# Canis lupus PSMB2 (Proteasome subunit beta)

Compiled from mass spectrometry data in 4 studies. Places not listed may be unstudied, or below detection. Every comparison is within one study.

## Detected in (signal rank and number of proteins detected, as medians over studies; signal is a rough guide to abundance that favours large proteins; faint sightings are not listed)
  mammary tumor [#450 of 2000 (1 study)]
  endothelial colony-forming cells [#980 of 7200 (1 study)]
  cerebrospinal fluid [#680 of 1000 (1 study)]

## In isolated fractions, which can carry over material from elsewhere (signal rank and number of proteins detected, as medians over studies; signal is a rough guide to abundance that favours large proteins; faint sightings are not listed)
  cerebrospinal fluid, SEC fraction 5 [#260 of 1200 (1 study)]
  duodenum, mucus [#670 of 3300 (1 study)]
  cecum, mucus [#620 of 2700 (1 study)]
  ileum, mucus [#660 of 3100 (1 study)]
  distal colon, mucus [#720 of 3600 (1 study)]
  jejunum, mucus [#740 of 3500 (1 study)]
  proximal colon, mucus [#730 of 3200 (1 study)]